# Escherichia coli hinT (Purine nucleoside phosphoramidase)

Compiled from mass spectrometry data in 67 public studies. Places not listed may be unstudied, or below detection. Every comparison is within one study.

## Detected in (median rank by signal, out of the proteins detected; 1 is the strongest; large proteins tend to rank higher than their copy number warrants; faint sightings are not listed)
* biofilm [no. 440 of 2100 (2 studies, 430 to 450)]
* cultured cells (Escherichia coli with Eggerthella lenta) [no. 390 of 1300 (1 study)]
* cultured cells [no. 500 of 1700 (56 studies, middle half 380 to 710)]
* cultured cells (Escherichia coli with Escherichia phage hildybeyeler) [no. 620 of 2400 (1 study)]
* cultured cells (Escherichia coli with Escherichia virus T7) [no. 720 of 2700 (1 study)]
* adhered cells [no. 460 of 1000 (1 study)]
* cultured cells (Escherichia coli with Piromyces finnis) [no. 930 of 1600 (1 study)]
* SNU-C5 cells (Homo sapiens with Escherichia coli) [no. 5900 of 9100 (1 study)]

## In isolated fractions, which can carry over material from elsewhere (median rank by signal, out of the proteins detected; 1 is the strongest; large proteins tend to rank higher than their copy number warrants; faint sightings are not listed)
* cultured cells, insoluble fraction [no. 270 of 2100 (1 study)]
* cultured cells, Tris-soluble fraction [no. 240 of 830 (1 study)]
* cultured cells, soluble fraction [no. 550 of 2100 (1 study)]

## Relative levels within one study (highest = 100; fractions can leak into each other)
* fractions of cultured cells: Tris-soluble fraction 100

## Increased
* Escherichia coli K12 cells recovered from titanium discs after 24 h | nanopillar surface NW-850-5 vs smooth titanium control surface | 2.1x (n=3)
* Escherichia coli K-12 DH5α cells grown in M9LB medium | exponential phase vs lag phase | 1.4x (n=3)
* Escherichia coli K-12 DH5α cells grown in M9LB medium | early stationary phase vs exponential phase | 1.5x (n=3)
* human SNU-C5 colorectal cancer cells | EPEC-0 infection (2 h) vs uninfected | 1.8x (n=2)
* human SNU-C5 colorectal cancer cells | EPEC-1 infection (2 h) vs uninfected | 6.2x (n=2)
* human SNU-C5 colorectal cancer cells | EPEC-2 infection (2 h) vs uninfected | 5x (n=2)
* human SNU-C5 colorectal cancer cells | EPEC-1 TirAA infection (2 h) vs uninfected | 7.2x (n=2)

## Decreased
* Escherichia coli K-12 cells | norvaline added vs no addition, editing-deficient IleRS | quantified only in ed blank (n=4)
* Escherichia coli W3110 Δrha cells carrying a rhamnose-inducible expression vector, grown in LB | periplasmic hGH production (Hbp signal peptide) vs empty vector | quantified only in empty vector (n=3)
* Escherichia coli W3110 Δrha cells carrying a rhamnose-inducible expression vector, grown in LB | periplasmic hGH production (OmpA signal peptide) vs empty vector | quantified only in empty vector (n=3)
* Escherichia coli W3110 Δrha cells carrying a rhamnose-inducible expression vector, grown in LB | periplasmic hGH production (PhoA signal peptide) vs empty vector | quantified only in empty vector (n=3)
* Escherichia coli K-12 cells growing in LB | 90 min outgrowth vs stationary phase (0 min) | 2x (n=2)
* engineered formatotrophic Escherichia coli K4 strains carrying the mevalonate pathway plasmid | K4M* strain vs K4e parental strain, during mevalonate production | 1.7x (n=4)
* engineered formatotrophic Escherichia coli K4 strains carrying the mevalonate pathway plasmid | evolved K4Me1 vs K4e parental strain, during mevalonate production | 5.2x (n=4)
* engineered formatotrophic Escherichia coli K4 strains carrying the mevalonate pathway plasmid | evolved K4Me2 vs K4e parental strain, during mevalonate production | 2.7x (n=4)

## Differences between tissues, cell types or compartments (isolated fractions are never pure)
* Escherichia coli K-12 MG1655 cells grown in LB to early stationary phase | Tris/Triton X-100-soluble fraction vs Tris-soluble fraction | quantified only in Tris-soluble (n=3)